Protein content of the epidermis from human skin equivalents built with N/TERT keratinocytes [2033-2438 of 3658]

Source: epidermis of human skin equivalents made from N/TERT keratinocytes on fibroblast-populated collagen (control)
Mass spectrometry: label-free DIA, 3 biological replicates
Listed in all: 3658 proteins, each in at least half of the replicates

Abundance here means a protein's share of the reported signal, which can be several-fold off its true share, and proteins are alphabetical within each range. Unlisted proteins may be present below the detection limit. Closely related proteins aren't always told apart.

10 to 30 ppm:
ATP-binding cassette sub-family D member 3 (ABCD3); Palmitoyl-protein thioesterase ABHD10, mitochondrial (ABHD10); Prostatic acid phosphatase (ACP3); Actin-like protein 6A (ACTL6A); Arf-GAP domain and FG repeat-containing protein 1 (AGFG1); Acylglycerol kinase, mitochondrial (AGK); Alkyldihydroxyacetonephosphate synthase, peroxisomal (AGPS); Aldo-keto reductase family 1 member B1 (AKR1B1); Delta-aminolevulinic acid dehydratase (ALAD); Retinaldehyde dehydrogenase 3 (ALDH1A3); Arachidonate 12-lipoxygenase, 12R-type (ALOX12B); Ankyrin repeat and SAM domain-containing protein 1A (ANKS1A); AP-1 complex subunit gamma-like 2 (AP1G2); Arf-GAP with Rho-GAP domain, ANK repeat and PH domain-containing protein 1 (ARAP1); Rho guanine nucleotide exchange factor 37 (ARHGEF37).
PRA1 family protein 3 (ARL6IP5); Activating signal cointegrator 1 complex subunit 2 (ASCC2); Activating signal cointegrator 1 complex subunit 3 (ASCC3); Ubiquitin-like modifier-activating enzyme ATG7 (ATG7); Ataxin-10 (ATXN10); Ataxin-2-like protein (ATXN2L); BPTF-associated chromatin complex component 1 (BACC1); BAG family molecular chaperone regulator 5 (BAG5); BAR/IMD domain-containing adapter protein 2-like 1 (BAIAP2L1); Basal cell adhesion molecule (BCAM); B-cell receptor-associated protein 31 (BCAP31); BRCA2 and CDKN1A-interacting protein (BCCIP); B-cell lymphoma/leukemia 10 (BCL10); BICD family-like cargo adapter 2 (BICDL2); Bridging integrator 3 (BIN3).
Biogenesis of lysosome-related organelles complex 1 subunit 2 (BLOC1S2); Ribosome biogenesis protein BOP1 (BOP1); Bystin (BYSL); Complement C1q tumor necrosis factor-related protein 3 (C1QTNF3); Carbonic anhydrase 12 (CA12); Calcium/calmodulin-dependent protein kinase type II subunit gamma (CAMK2G); F-actin-uncapping protein LRRC16A (CARMIL1); Caspase-5 (CASP5/CASP4); Caveolin-1 (CAV1/CAV3); Coiled-coil domain-containing protein 25 (CCDC25); Coiled-coil domain-containing protein 43 (CCDC43); Cytidine deaminase (CDA); Serine/threonine-protein kinase MRCK beta (CDC42BPB); Cyclin-dependent kinase 11B (CDK11B/CDK11A); Cyclin-dependent kinase 5 (CDK5).
Coiled-coil-helix-coiled-coil-helix domain-containing protein 2 (CHCHD2/CHCHD2P9); Chromodomain-helicase-DNA-binding protein 4 (CHD4); Probable cytosolic iron-sulfur protein assembly protein CIAO1 (CIAO1); Cytosolic iron-sulfur assembly component 2B (CIAO2B); Creatine kinase M-type (CKM); Claudin-1 (CLDN1); ATP-dependent Clp protease proteolytic subunit, mitochondrial (CLPP); CCR4-NOT transcription complex subunit 1 (CNOT1); Cytochrome c oxidase assembly factor 6 homolog (COA6); Cytochrome c oxidase assembly factor 7 (COA7); Cordon-bleu protein-like 1 (COBLL1); COMM domain-containing protein 9 (COMMD9); Coronin-7 (CORO7); Cleavage and polyadenylation specificity factor subunit 3 (CPSF3); Cleavage and polyadenylation specificity factor subunit 7 (CPSF7).
Cysteine-rich protein 2 (CRIP2); Peroxisomal carnitine O-octanoyltransferase (CROT); Cleavage stimulation factor subunit 2 (CSTF2); CTP synthase 2 (CTPS2); Cullin-1 (CUL1); Cullin-2 (CUL2); Cullin-4A (CUL4A); Cullin-5 (CUL5); Dolichyl-diphosphooligosaccharide--protein glycosyltransferase subunit DAD1 (DAD1); Putative hydrolase DDAH2 (DDAH2); ATP-dependent RNA helicase DDX18 (DDX18); ATP-dependent RNA helicase DDX39A (DDX39A); ATP-dependent RNA helicase DDX50 (DDX50); ATP-dependent RNA helicase DHX29 (DHX29); DnaJ homolog subfamily C member 13 (DNAJC13).
DnaJ homolog subfamily C member 3 (DNAJC3); Deoxyhypusine hydroxylase (DOHH); Dipeptidyl peptidase 4 (DPP4); Dermatopontin (DPT); Developmentally-regulated GTP-binding protein 2 (DRG2); Dual specificity protein phosphatase 14 (DUSP14); Enhancer of mRNA-decapping protein 4 (EDC4); Ephrin-B1 (EFNB1); Epidermal growth factor receptor (EGFR); EH domain-binding protein 1-like protein 1 (EHBP1L1); Peroxisomal bifunctional enzyme (EHHADH); Eukaryotic translation initiation factor 2D (EIF2D); Eukaryotic translation initiation factor 4E type 2 (EIF4E2); Engulfment and cell motility protein 3 (ELMO3); Elongator complex protein 3 (ELP3).
ER membrane protein complex subunit 1 (EMC1); ER membrane protein complex subunit 2 (EMC2); Transcription and mRNA export factor ENY2 (ENY2); Epoxide hydrolase 1 (EPHX1); Epidermal growth factor receptor substrate 15 (EPS15); Erlin-1 (ERLIN1); Exocyst complex component 1 (EXOC1); Exosome complex component RRP4 (EXOSC2); Exosome complex component RRP42 (EXOSC7); Oxaloacetate tautomerase FAHD2A, mitochondrial (FAHD2A); Protein NOXP20 (FAM114A1); Protein FAM83G (FAM83G); Filamin-binding LIM protein 1 (FBLIM1); F-box only protein 22 (FBXO22); FK506-binding protein 15 (FKBP15).
Flotillin-1 (FLOT1); Putative FERM domain-containing protein FRMD8P1 (FRMD8P1/FRMD8); Ferritin heavy chain (FTH1); Large ribosomal subunit protein mL64 (GADD45GIP1); GTPase-activating protein and VPS9 domain-containing protein 1 (GAPVD1); Glycine amidinotransferase, mitochondrial (GATM); Grancalcin (GCA); Glutamate--cysteine ligase catalytic subunit (GCLC); Elongation factor G, mitochondrial (GFM1); Glutamine--fructose-6-phosphate aminotransferase [isomerizing] 1 (GFPT1); GDP-mannose 4,6 dehydratase (GMDS); Guanine nucleotide-binding protein G(i) subunit alpha-1 (GNAI1); N-acetylglucosamine-6-sulfatase (GNS); Golgin subfamily A member 2 (GOLGA2); EKC/KEOPS complex subunit GON7 (GON7).
Golgi-associated PDZ and coiled-coil motif-containing protein (GOPC); Grainyhead-like protein 1 homolog (GRHL1); Gasdermin-C (GSDMC); Maleylacetoacetate isomerase (GSTZ1); GTP-binding protein 1 (GTPBP1); GTP-binding protein 4 (GTPBP4); Guanylate kinase (GUK1); Histone H1.10 (H1-10); Hydroxyacylglutathione hydrolase, mitochondrial (HAGH); Histone acetyltransferase type B catalytic subunit (HAT1); Haloacid dehalogenase-like hydrolase domain-containing protein 3 (HDHD3); Probable E3 ubiquitin-protein ligase HERC4 (HERC4); 3-hydroxyisobutyryl-CoA hydrolase, mitochondrial (HIBCH); Putative HLA class I histocompatibility antigen, alpha chain H (HLA-H/HLA-A); Very-long-chain 3-oxoacyl-CoA reductase (HSD17B12).
Heat shock 70 kDa protein 14 (HSPA14); Serine protease HTRA2, mitochondrial (HTRA2); Huntingtin (HTT); Antiviral innate immune response effector IFIT1 (IFIT1); Inhibitor of nuclear factor kappa-B kinase-interacting protein (IKBIP); Interleukin-1 family member 10 (IL1F10); 2-hydroxyacyl-CoA lyase 2 (ILVBL); Protein IMPACT (IMPACT); Importin-4 (IPO4); Inositol 1,4,5-trisphosphate-gated calcium channel ITPR3 (ITPR3); Bifunctional peptidase and (3S)-lysyl hydroxylase JMJD7 (JMJD7/PLA2G4B); Transcription factor JunB (JUNB); Sickle tail protein homolog (KIAA1217); Kinesin-like protein KIF13B (KIF13B); Kinesin light chain 1 (KLC1).
Importin subunit alpha-5 (KPNA1); KRR1 small subunit processome component homolog (KRR1); LanC-like protein 2 (LANCL2); La-related protein 7 (LARP7); LEM domain-containing protein 2 (LEMD2); Protein ERGIC-53 (LMAN1); Vesicular integral-membrane protein VIP36 (LMAN2); Leucyl-cystinyl aminopeptidase (LNPEP); E3 ubiquitin-protein ligase LRSAM1 (LRSAM1); Protein LSM14 homolog A (LSM14A); U6 snRNA-associated Sm-like protein LSm7 (LSM7); Cell growth-regulating nucleolar protein (LYAR); Leucine zipper transcription factor-like protein 1 (LZTFL1); Dual specificity mitogen-activated protein kinase kinase 2 (MAP2K2); Serine/threonine-protein kinase MARK2 (MARK2).
Methyl-CpG-binding domain protein 2 (MBD2); Muscleblind-like protein 1 (MBNL1); Myelin basic protein (MBP); Methylcrotonoyl-CoA carboxylase beta chain, mitochondrial (MCCC2); DNA replication licensing factor MCM2 (MCM2); DNA replication licensing factor MCM4 (MCM4); DNA replication licensing factor MCM6 (MCM6); DNA replication licensing factor MCM7 (MCM7); Methylated-DNA--protein-cysteine methyltransferase (MGMT); Misshapen-like kinase 1 (MINK1/MAP4K4/TNIK); Malectin (MLEC); Corrinoid adenosyltransferase MMAB (MMAB); Mannose-6-phosphate isomerase (MPI); Double-strand break repair protein MRE11 (MRE11); Large ribosomal subunit protein uL1m (MRPL1).
Large ribosomal subunit protein bL17m (MRPL17); Large ribosomal subunit protein uL24m (MRPL24); Large ribosomal subunit protein bL34m (MRPL34); Large ribosomal subunit protein mL37 (MRPL37); Large ribosomal subunit protein mL39 (MRPL39); Large ribosomal subunit protein mL40 (MRPL40); Large ribosomal subunit protein mL41 (MRPL41); Large ribosomal subunit protein mL45 (MRPL45); Large ribosomal subunit protein mL46 (MRPL46); Large ribosomal subunit protein bL9m (MRPL9); Small ribosomal subunit protein uS10m (MRPS10); Small ribosomal subunit protein uS11m (MRPS11); Small ribosomal subunit protein uS17m (MRPS17); Small ribosomal subunit protein mS31 (MRPS31); Small ribosomal subunit protein uS7m (MRPS7).
Small ribosomal subunit protein uS9m (MRPS9); mRNA turnover protein 4 homolog (MRTO4); DNA mismatch repair protein Msh2 (MSH2); RNA-binding protein Musashi homolog 2 (MSI2); Mitochondrial carrier homolog 2 (MTCH2); Protein LYRIC (MTDH); Monofunctional C1-tetrahydrofolate synthase, mitochondrial (MTHFD1L); Translation initiation factor IF-2, mitochondrial (MTIF2); Metaxin-2 (MTX2); Myeloid differentiation primary response protein MyD88 (MYD88); MYG1 exonuclease (MYG1); RNA cytidine acetyltransferase (NAT10); Nicastrin (NCSTN); Protein NDRG3 (NDRG3); NADH dehydrogenase [ubiquinone] 1 alpha subcomplex subunit 6 (NDUFA6).
NADH dehydrogenase [ubiquinone] 1 beta subcomplex subunit 3 (NDUFB3); Adaptin ear-binding coat-associated protein 2 (NECAP2); Serine/threonine-protein kinase Nek9 (NEK9); Negative elongation factor B (NELFB); Negative elongation factor C/D (NELFCD); NIF3-like protein 1 (NIF3L1); Protein NipSnap homolog 1 (NIPSNAP1); Neurolysin, mitochondrial (NLN); Normal mucosa of esophagus-specific gene 1 protein (NMES1); Nicotinamide/nicotinic acid mononucleotide adenylyltransferase 1 (NMNAT1); NAD(P) transhydrogenase, mitochondrial (NNT); Nucleolar complex protein 2 homolog (NOC2L); Nucleolar protein 10 (NOL10); BOS complex subunit NOMO2 (NOMO2/NOMO3/NOMO1); Nuclear ubiquitous casein and cyclin-dependent kinase substrate 1 (NUCKS1).
Nuclear pore complex protein Nup153 (NUP153); Nuclear pore complex protein Nup155 (NUP155); Nuclear pore complex protein Nup214 (NUP214); Nucleoporin p54 (NUP54); Oxysterol-binding protein-related protein 9 (OSBPL9); Esterase OVCA2 (OVCA2); Prolyl 4-hydroxylase subunit alpha-1 (P4HA1); Protein kinase C and casein kinase substrate in neurons protein 3 (PACSIN3); Palmdelphin (PALMD); 4'-phosphopantetheine phosphatase (PANK4); Partitioning defective 6 homolog gamma (PARD6G/PARD6A/PARD6B); Protein mono-ADP-ribosyltransferase PARP4 (PARP4); Protein mono-ADP-ribosyltransferase PARP9 (PARP9); Alpha-parvin (PARVA); InaD-like protein (PATJ).
Pyruvate carboxylase, mitochondrial (PC); Pterin-4-alpha-carbinolamine dehydratase (PCBD1); Protein RRP5 homolog (PDCD11); 2',5'-phosphodiesterase 12 (PDE12); Protein disulfide-isomerase A5 (PDIA5); Phosphoribosylformylglycinamidine synthase (PFAS); 6-phosphofructo-2-kinase/fructose-2,6-bisphosphatase 2 (PFKFB2); Pirin (PIR); Cytosolic phospholipase A2 (PLA2G4A); Phospholipase A-2-activating protein (PLAA); Phospholipase D1 (PLD1); Pleckstrin homology domain-containing family A member 1 (PLEKHA1); Multifunctional procollagen lysine hydroxylase and glycosyltransferase LH3 (PLOD3); Mitochondrial-processing peptidase subunit alpha (PMPCA); GDP-fucose protein O-fucosyltransferase 1 (POFUT1).
Protein O-glucosyltransferase 3 (POGLUT3); Polymerase delta-interacting protein 3 (POLDIP3); DNA-directed RNA polymerase I subunit RPA2 (POLR1B); DNA-directed RNA polymerases I and III subunit RPAC1 (POLR1C); DNA-directed RNA polymerase II subunit RPB1 (POLR2A); DNA-directed RNA polymerase II subunit RPB2 (POLR2B); DNA-directed RNA polymerases I, II, and III subunit RPABC1 (POLR2E); Peptidyl-prolyl cis-trans isomerase-like 3 (PPIL3); Protein phosphatase 1 regulatory subunit 12C (PPP1R12C); Protein phosphatase 1 regulatory subunit 3D (PPP1R3D); Serine/threonine-protein phosphatase 4 regulatory subunit 1 (PPP4R1); Polyglutamine-binding protein 1 (PQBP1); Protein kinase C iota type (PRKCI); Interferon-inducible double-stranded RNA-dependent protein kinase activator A (PRKRA); Protein arginine N-methyltransferase 8 (PRMT8/PRMT1).
Endothelial protein C receptor (PROCR); U4/U6 small nuclear ribonucleoprotein Prp3 (PRPF3); Pre-mRNA-splicing factor 38A (PRPF38A); Proteasome assembly chaperone 1 (PSMG1); Tyrosine-protein phosphatase non-receptor type 1 (PTPN1); Tyrosine-protein phosphatase non-receptor type 11 (PTPN11); Tyrosine-protein phosphatase non-receptor type 23 (PTPN23); Pseudouridylate synthase 1 homolog (PUS1); Sulfhydryl oxidase 1 (QSOX1); Queuine tRNA-ribosyltransferase catalytic subunit 1 (QTRT1); Rab11 family-interacting protein 1 (RAB11FIP1); Ras-related protein Rab-18 (RAB18); Ras-related protein Rab-1A (RAB1A); Ras-related protein Rab-38 (RAB38); Rab3 GTPase-activating protein catalytic subunit (RAB3GAP1).
Rab3 GTPase-activating protein non-catalytic subunit (RAB3GAP2); DNA repair protein RAD50 (RAD50); Rap1 GTPase-GDP dissociation stimulator 1 (RAP1GDS1); Ras GTPase-activating protein 1 (RASA1); Histone-binding protein RBBP4 (RBBP4); RNA-binding protein 42 (RBM42); Reticulocalbin-2 (RCN2); Retinol dehydrogenase 12 (RDH12); RanBP2-like and GRIP domain-containing protein 3 (RGPD3/RGPD8/RGPD4/…); Rho-related GTP-binding protein RhoG (RHOG); Chaperone Ric-8A (RIC8A); Ras and Rab interactor 1 (RIN1); E3 ubiquitin-protein ligase RNF181 (RNF181); mRNA cap guanine-N(7) methyltransferase (RNMT); Roundabout homolog 1 (ROBO1).
Rho-associated protein kinase 2 (ROCK2); Ribosomal protein S6 kinase alpha-3 (RPS6KA3); Ribosomal protein S6 kinase beta-2 (RPS6KB2); Repetin (RPTN); Ras-related GTP-binding protein D (RRAGD/RRAGC); Ras-related protein R-Ras (RRAS); Ribonucleoside-diphosphate reductase subunit M2 B (RRM2B); U3 small nucleolar RNA-interacting protein 2 (RRP9); Sorting and assembly machinery component 50 homolog (SAMM50); U4/U6.U5 tri-snRNP-associated protein 1 (SART1); Spliceosome associated factor 3, U4/U6 recycling protein (SART3); SR-related and CTD-associated factor 8 (SCAF8/SCAF4); SCY1-like protein 2 (SCYL2); Protein transport protein Sec23B (SEC23B); Nucleoporin SEH1 (SEH1L).
Selenide, water dikinase 1 (SEPHS1); Glia-derived nexin (SERPINE2); Sideroflexin-3 (SFXN3); N-sulphoglucosamine sulphohydrolase (SGSH); SH3 and PX domain-containing protein 2B (SH3PXD2B); SHC-transforming protein 1 (SHC1); Shiftless antiviral inhibitor of ribosomal frameshifting protein (SHFL); Serine hydroxymethyltransferase, cytosolic (SHMT1); NAD-dependent protein deacetylase sirtuin-2 (SIRT2); Superkiller complex protein 2 (SKIC2); Superkiller complex protein 3 (SKIC3); Solute carrier family 2, facilitated glucose transporter member 1 (SLC2A1); SRA stem-loop-interacting RNA-binding protein, mitochondrial (SLIRP); SWI/SNF-related matrix-associated actin-dependent regulator of chromatin subfamily E member 1 (SMARCE1); Spermine synthase (SMS).
WD40 repeat-containing protein SMU1 (SMU1); SNARE-associated protein Snapin (SNAPIN); Vacuolar-sorting protein SNF8 (SNF8); U2 small nuclear ribonucleoprotein B'' (SNRPB2); SNW domain-containing protein 1 (SNW1); Sorting nexin-33 (SNX33); Nuclear autoantigen Sp-100 (SP100); Sepiapterin reductase (SPR); Signal recognition particle 19 kDa protein (SRP19); SRSF protein kinase 1 (SRPK1); Signal recognition particle receptor subunit alpha (SRPRA); Signal recognition particle receptor subunit beta (SRPRB); Serine/arginine-rich splicing factor 10 (SRSF10); Serine/arginine-rich splicing factor 5 (SRSF5); Suppressor of tumorigenicity 14 protein (ST14).
Double-stranded RNA-binding protein Staufen homolog 1 (STAU1); Stromal interaction molecule 1 (STIM1); Serine/threonine-protein kinase 24 (STK24); Serine/threonine-protein kinase 38 (STK38); STE20/SPS1-related proline-alanine-rich protein kinase (STK39); Striatin-interacting protein 1 (STRIP1); Striatin-3 (STRN3); Dolichyl-diphosphooligosaccharide--protein glycosyltransferase subunit STT3A (STT3A); Dolichyl-diphosphooligosaccharide--protein glycosyltransferase subunit STT3B (STT3B); Syntaxin-binding protein 2 (STXBP2); TAR DNA-binding protein 43 (TARDBP); TBC1 domain family member 15 (TBC1D15); F-box-like/WD repeat-containing protein TBL1Y (TBL1Y/TBL1X/TBL1XR1); TRPM8 channel-associated factor 2 (TCAF2); Transcription elongation factor A protein 1 (TCEA1).
Treacle protein (TCOF1); Protein-glutamine gamma-glutamyltransferase 2 (TGM2); Thymocyte nuclear protein 1 (THYN1); Nucleolysin TIAR (TIAL1); Mitochondrial import inner membrane translocase subunit TIM44 (TIMM44); Mitochondrial import inner membrane translocase subunit Tim8 B (TIMM8B); Transmembrane emp24 domain-containing protein 7 (TMED7/TICAM2); Transmembrane protein 11, mitochondrial (TMEM11); Protein kish-A (TMEM167A); Mitochondrial import receptor subunit TOM34 (TOMM34); DNA topoisomerase 2-alpha (TOP2A/TOP2B); Torsin-1A (TOR1A); Torsin-1A-interacting protein 1 (TOR1AIP1); TP53-binding protein 1 (TP53BP1); Tumor protein p63-regulated gene 1 protein (TPRG1).
E3 ubiquitin-protein ligase TRIM21 (TRIM21); Multifunctional methyltransferase subunit TRM112-like protein (TRMT112); Elongation factor Ts, mitochondrial (TSFM); Pre-rRNA-processing protein TSR2 homolog (TSR2); Titin (TTN); U2 snRNP-associated SURP motif-containing protein (U2SURP); Ubiquitin-associated domain-containing protein 1 (UBAC1); Ubiquitin-associated protein 2 (UBAP2); Ubiquitin-conjugating enzyme E2 G1 (UBE2G1); Ubiquitin-conjugating enzyme E2 G2 (UBE2G2); Ubiquitin-conjugating enzyme E2 K (UBE2K); Ubiquitin-protein ligase E3A (UBE3A); Ubiquitin-protein ligase E3C (UBE3C); Nucleolar transcription factor 1 (UBTF); Ubiquitin carboxyl-terminal hydrolase 13 (USP13/USP5).
Ubiquitin carboxyl-terminal hydrolase 9X (USP9X); Something about silencing protein 10 (UTP3); Protein VAC14 homolog (VAC14); Vesicle-associated membrane protein-associated protein B/C (VAPB); Vacuolar protein sorting-associated protein 16 homolog (VPS16); Vacuolar protein-sorting-associated protein 25 (VPS25); Vacuolar protein sorting-associated protein 45 (VPS45); Putative WAS protein family homolog 3 (WASH3P/WASHC1/WASH2P/…); Actin nucleation-promoting factor WASL (WASL); Ribosome biogenesis protein WDR12 (WDR12); WD repeat-containing protein 18 (WDR18); WAS/WASL-interacting protein family member 2 (WIPF2); Exportin-7 (XPO7); YTH domain-containing family protein 3 (YTHDF3); E3 ubiquitin-protein ligase ZNF598 (ZNF598).
Zinc finger Ran-binding domain-containing protein 2 (ZRANB2).